## Akkermansia muciniphila Amuc_0908 Peptidase M60 domain-containing protein

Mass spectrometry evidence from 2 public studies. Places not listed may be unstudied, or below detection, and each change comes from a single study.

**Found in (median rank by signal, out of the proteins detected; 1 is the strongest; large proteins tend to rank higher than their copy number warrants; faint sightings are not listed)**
cultured cells: rank 1000 of 1500 (1 study)
feces (Mus musculus with Bacteroides caecimuris with Akkermansia muciniphila): rank 2600 of 3900 (1 study)

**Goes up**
feces of gnotobiotic mice colonized with Bacteroides caecimuris; added Akkermansia muciniphila vs Bacteroides caecimuris alone, in control mice: quantified only in wild type, +Akkermansia (n=6)
feces of gnotobiotic mice colonized with Bacteroides caecimuris; added Akkermansia muciniphila vs Bacteroides caecimuris alone, in Hsp60-deleted mice: quantified only in Hsp60 deletion, +Akkermansia (n=6)